## CHRNA1 (Acetylcholine receptor subunit alpha), Homo sapiens

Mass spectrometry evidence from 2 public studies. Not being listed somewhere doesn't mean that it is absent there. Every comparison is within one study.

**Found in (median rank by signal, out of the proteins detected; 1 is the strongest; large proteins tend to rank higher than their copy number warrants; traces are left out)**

myotubes: #2800 of 4800 (1 study)

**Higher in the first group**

immortalized human KM155C25 skeletal muscle satellite cells | differentiation day 1 (24 h) vs proliferating myoblasts (day -1) | 1.5-fold (n=3)
immortalized human KM155C25 skeletal muscle satellite cells | differentiation day 3 (72 h) vs proliferating myoblasts (day -1) | 1.5-fold (n=3)
immortalized human KM155C25 skeletal muscle satellite cells | differentiation day 4 (96 h) vs proliferating myoblasts (day -1) | 1.7-fold (n=3)

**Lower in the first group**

primary human myotubes differentiated in culture from skeletal muscle myoblasts in serum-free medium | day 10 vs day 1 of differentiation, without IGF1 | 2.4-fold (n=4)
primary human myotubes differentiated in culture from skeletal muscle myoblasts in serum-free medium | day 10 vs day 1 of differentiation, with IGF1 | 2.1-fold (n=4)